Arabidopsis thaliana At1g09500/F14J9_16 (At1g09500)

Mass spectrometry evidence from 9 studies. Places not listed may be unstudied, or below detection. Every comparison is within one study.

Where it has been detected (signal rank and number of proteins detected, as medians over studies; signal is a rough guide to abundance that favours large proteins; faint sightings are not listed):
- dry seed — no. 550 of 2800 (1 study)
- seed — no. 630 of 1400 (3 studies, 390 to 770)
- whole plant — no. 2600 of 4600 (1 study)
- seedling — no. 3300 of 5000 (1 study)

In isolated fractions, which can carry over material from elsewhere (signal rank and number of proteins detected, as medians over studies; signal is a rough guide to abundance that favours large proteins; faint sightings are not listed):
- seed, monosomes — no. 1000 of 6300 (1 study)
- seed, polysomes — no. 1300 of 5300 (1 study)

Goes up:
- Cvi-0 vs Col-0, imbibed seeds, monosomal fraction — seeds of Arabidopsis thaliana accession Cvi-0 vs seeds of Arabidopsis thaliana accession Col-0 — 5× (n=3)
- Cvi-0 vs Col-0, imbibed seeds, polysomal fraction — seeds of Arabidopsis thaliana accession Cvi-0 vs seeds of Arabidopsis thaliana accession Col-0 — 4.7× (n=3)
- snap33-1 mutant vs wild type — 12-day-old Arabidopsis thaliana seedlings — 16× (n=3)

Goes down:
- 48 h vs 26 h after imbibition — seeds of Arabidopsis thaliana Col-0 — 6.2× (n=3)
- imbibed (48 h) vs freshly harvested seeds, polysomal fraction — seeds of Arabidopsis thaliana accession Col-0 — 3.5× (n=3)
- 72 h white light vs 0 h (etiolated) — whole seedlings of Arabidopsis thaliana Col-0 grown 3 days in the dark — 3× (n=3)
- 96 h white light vs 0 h (etiolated) — whole seedlings of Arabidopsis thaliana Col-0 grown 3 days in the dark — 4.8× (n=3)
- Actinacidiphila cocklensis inoculation vs mock inoculation, in chs5 mutant — axenic Arabidopsis thaliana seedlings grown in vitro for 24 days — 8.1× (n=3)